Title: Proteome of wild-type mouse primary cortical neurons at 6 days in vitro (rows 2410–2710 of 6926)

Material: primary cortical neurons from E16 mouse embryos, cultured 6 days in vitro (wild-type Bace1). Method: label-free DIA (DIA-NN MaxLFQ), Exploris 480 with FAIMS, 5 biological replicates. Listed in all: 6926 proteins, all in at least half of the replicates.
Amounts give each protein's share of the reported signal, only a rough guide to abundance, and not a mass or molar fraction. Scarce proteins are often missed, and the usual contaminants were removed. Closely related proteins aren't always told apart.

Symbol	Accession	Share (ppm)
Eml2	Q7TNG5	48
Nr2f2/Nr2f1	P43135	48
Prrc2a	Q7TSC1	48
Chmp7	Q8R1T1	48
Ldah	Q8BVA5	48
Scpep1	Q920A5	48
Wnk1	P83741	48
Msi2	Q920Q6	48
Tppp3	Q9CRB6	48
Fads1	Q920L1	48
Cbl	P22682	48
Elp2	Q91WG4	48
Rcan1	Q9JHG6	48
Anxa1	P10107	48
Mms19	Q9D071	48
Gtf2f2	Q8R0A0	47
Map2k2	Q63932	47
Nudt5	Q9JKX6	47
Sez6l2	Q4V9Z5	47
Gnai3	Q9DC51	47
Npc2	Q9Z0J0	47
Gfpt1	P47856	47
Tdg	P56581	47
Rhof	Q8BYP3	47
Cdk9	Q99J95	47
Ccs	Q9WU84	47
Golga2	Q921M4	47
Arrb1	Q8BWG8	47
Mtmr7	Q9Z2C9	47
Ssbp2	Q9CYZ8	47
Snx30	Q8CE50	47
Anxa3	O35639	47
Phf24	Q80TL4	47
Tbl2	Q9R099	47
Rimoc1	Q8BR90	47
Nipsnap1	O55125	47
Ddx39a	Q8VDW0	47
Tes	P47226	47
Psd2	Q6P1I6	47
Tigar	Q8BZA9	47
Ano10	Q8BH79	47
Dhx8	A2A4P0	47
Slc30a9	Q5IRJ6	47
Raly	Q64012	47
Lmnb2	P21619	47
Gpx1	P11352	47
Ggh	Q9Z0L8	47
Gng7	Q61016	47
Hspa2	P17156	47
Stam	P70297	46
Mark2	Q05512	46
Cfap20	Q8BTU1	46
Ppp2r2d	Q925E7	46
Dnajc9	Q91WN1	46
Synrg	Q5SV85	46
Larp1	Q6ZQ58	46
Madd	Q80U28	46
Wdr6	Q99ME2	46
Ppm1b	P36993	46
Uqcc2	Q9CQY6	46
Ncoa5	Q91W39	46
Nisch	Q80TM9	46
Aco1	P28271	46
Megf9	Q8BH27	46
Dnaja3	Q99M87	46
Exoc1	Q8R3S6	46
Rab3gap1	Q80UJ7	46
Rpap3	Q9D706	46
Anapc1	P53995	46
Pum1	Q80U78	46
Prrt1	O35449	46
Slc9a6	A1L3P4	46
Bnip1	Q6QD59	46
Exoc5	Q3TPX4	46
Swi5	Q8K3D3	46
Pigt	Q8BXQ2	46
Ubap2	Q91VX2	46
Emc3	Q99KI3	46
Psmg1	Q9JK23	46
Meis2	P97367	46
Eefsec	Q9JHW4	46
Mogs	Q80UM7	46
Cnot9	Q9JKY0	46
Arhgef2	Q60875	45
Agap1	Q8BXK8	45
Iars2	Q8BIJ6	45
Rpa3	Q9CQ71	45
Galk1	Q9R0N0	45
Nfs1	Q9Z1J3	45
Rrm1	P07742	45
Vmp1	Q99KU0	45
Pde12	Q3TIU4	45
Jup	Q02257	45
Flnc	Q8VHX6	45
Nup205	A0A0J9YUD5	45
Naga	Q9QWR8	45
Clip1	Q922J3	45
Rufy2	Q8R4C2	45
Larp4	Q8BWW4	45
Elac2	Q80Y81	45
Ctbp2	P56546	45
Ctif	Q6PEE2	45
Rap2a	Q80ZJ1	45
Ddhd1	Q80YA3	45
Pelo	Q80X73	45
Vps33a	Q9D2N9	45
Rps26	P62855	45
Os9	Q8K2C7	45
Chordc1	Q9D1P4	45
Brsk2	Q69Z98	45
Rbm25	B2RY56	45
Nelfb	Q8C4Y3	45
Cstf3	Q99LI7	45
Diras1	Q91Z61	45
Ank3	G5E8K5	45
Commd3	Q63829	45
Atad3a	Q925I1	44
Lyrm4	Q8K215	44
Mvk	Q9R008	44
Ephb2	P54763	44
Psmg2	Q9EST4	44
Coq9	Q8K1Z0	44
Tmem50b	Q9D1X9	44
Adgrl3	Q80TS3	44
Mrps2	Q924T2	44
Nt5c	Q9JM14	44
Ube2v2	Q9D2M8	44
Fbl	P35550	44
Gatd1	Q8BFQ8	44
Tppp	Q7TQD2	44
Abcf2	Q99LE6	44
Trim46	Q7TNM2	44
Rbm10	Q99KG3	44
Mdk	P12025	44
Strn	O55106	44
Plcl2	Q8K394	44
Tbce	Q8CIV8	44
Tcaf1	Q8BNE1	44
Ciao1	Q99KN2	44
Wls	Q6DID7	44
H1f10	Q80ZM5	44
Tbrg4	Q91YM4	44
Ptpra	P18052	44
Abhd10	Q6PE15	44
Ralb	Q9JIW9	44
Srprb	P47758	44
Rnf2	Q9CQJ4	44
Clip3	B9EHT4	44
Arl2bp	Q9D385	44
Ppp6r3	Q922D4	44
Rbm26	Q6NZN0	44
Lsm4	Q9QXA5	44
Slc6a17	Q8BJI1	44
Nup62	Q63850	43
Kif3b	Q61771	43
Washc3	Q9CR27	43
Clpb	Q60649	43
Ttc3	O88196	43
Klc2	O88448	43
Pde6d	O55057	43
Tmem11	Q8BK08	43
Cnpy3	Q9DAU1	43
Xrn2	Q9DBR1	43
Rrbp1	Q99PL5	43
Clec16a	Q80U30	43
Dlg3	P70175	43
Strbp	Q91WM1	43
Mark1	Q8VHJ5	43
Fen1	P39749	43
Osbpl9	A2A8Z1	43
Dap3	Q9ER88	43
Dock7	Q8R1A4	43
Ptges2	Q8BWM0	43
Fbxl16	A2RT62	43
Usp11	Q99K46	43
Mtmr9	Q9Z2D0	43
Tmem181a	A0A338P7C9	43
Lhpp	Q9D7I5	43
Acad8	Q9D7B6	43
Tdrkh	Q80VL1	43
Cryz	P47199	43
Inpp1	P49442	43
Smc1a	Q9CU62	43
Tars3	Q8BLY2	43
Taf15	Q8BQ46	42
Agps	Q8C0I1	42
Sparc	P07214	42
Efnb2	P52800	42
Impdh1	P50096	42
Acss1	Q99NB1	42
Rbsn	Q80Y56	42
Flii	Q9JJ28	42
Ddx21	Q9JIK5	42
Numa1	E9Q7G0	42
Itgav	P43406	42
Khdrbs2	Q9WU01	42
Aldh1b1	Q9CZS1	42
Prex1	Q69ZK0	42
Cdh4	P39038	42
Xpot	Q9CRT8	42
Psd	Q5DTT2	42
Tbc1d13	Q8R3D1	42
Slc25a18	Q9DB41	42
Srgap1	Q91Z69	42
Bles03	Q8VD62	42
Aplp1	Q03157	42
Mybbp1a	Q7TPV4	42
Kiaa1549	Q68FD9	42
Rpa1	Q8VEE4	42
Lancl1	O89112	42
Snrnp27	Q8K194	42
Arsb	P50429	42
Rptor	Q8K4Q0	42
Diaph1	O08808	42
Hgsnat	Q3UDW8	42
Nipbl	Q6KCD5	42
Prkaa2	Q8BRK8	42
Wdr48	Q8BH57	42
Parp1	P11103	42
Dst	Q91ZU6	42
Unc119b	Q8C4B4	42
Dync1i1	O88485	42
Pitrm1	Q8K411	41
Slc38a3	Q9DCP2	41
Rrp1	P56183	41
Lsm12	Q9D0R8	41
Ngef	Q8CHT1	41
Mrpl37	Q921S7	41
Mcm3	P25206	41
Isoc2a	P85094	41
Bphl	Q8R164	41
Ndel1	Q9ERR1	41
Uros	P51163	41
Slc35b2	Q91ZN5	41
Tubg1	P83887	41
Suclg2	Q9Z2I8	41
Exosc6	Q8BTW3	41
Epn2	Q8CHU3	41
Afg3l1	Q920A7	41
Strn3	Q9ERG2	41
Gcdh	Q60759	41
Cul4a	Q3TCH7	41
Sec23b	Q9D662	41
Abhd12	Q99LR1	41
Sdhc	Q9CZB0	41
Vps4b	P46467	41
Scyl2	Q8CFE4	41
Dis3l2	Q8CI75	41
Cttnbp2nl	Q99LJ0	41
Sh3pxd2b	A2AAY5	41
Pdxk	Q8K183	41
Nrf1	Q9WU00	41
Smchd1	Q6P5D8	41
Kiaa2013	Q91X21	41
Nfasc	Q810U3	41
Camk4	P08414	41
Pigk	Q9CXY9	41
Abl2	Q4JIM5	41
Ppp4r3a	Q6P2K6	41
Zfr	O88532	40
Thoc6	Q5U4D9	40
Gnpda1	O88958	40
Maco1	Q7TQE6	40
Ids	Q08890	40
Smad4	P97471	40
Cluh	Q5SW19	40
Fam171b	Q14CH0	40
Eno2	P17183	40
Polr2a	P08775	40
Ankrd13d	Q6PD24	40
Raph1	F2Z3U3	40
Sgip1	Q8VD37	40
Entpd6	Q3U0P5	40
Snapin	Q9Z266	40
Stom	P54116	40
Acads	Q07417	40
Aldh3a2	P47740	40
Efl1	Q8C0D5	40
Nectin1	Q9JKF6	40
Ube2j1	Q9JJZ4	40
Rabggta	Q9JHK4	40
Braf	P28028	40
Wdr13	Q91V09	40
Pbxip1	Q3TVI8	40
Gtf2e1	Q9D0D5	40
Sik3	Q6P4S6	40
Prpf4	Q9DAW6	40
Mrpl53	Q9D1H8	40
Ccdc50	Q810U5	40
Atp2b4	Q6Q477	40
Tapt1	Q4VBD2	40
Gabrb3	P63080	39
Tprkb	Q8QZZ7	39
Dock3	Q8CIQ7	39
Tmem109	Q3UBX0	39
Atp13a1	Q9EPE9	39
Tfam	P40630	39
Brd3/Brd4	Q8K2F0	39
Mfn2	Q80U63	39
Snx5	Q9D8U8	39
Smarca1/Smarca5	Q6PGB8	39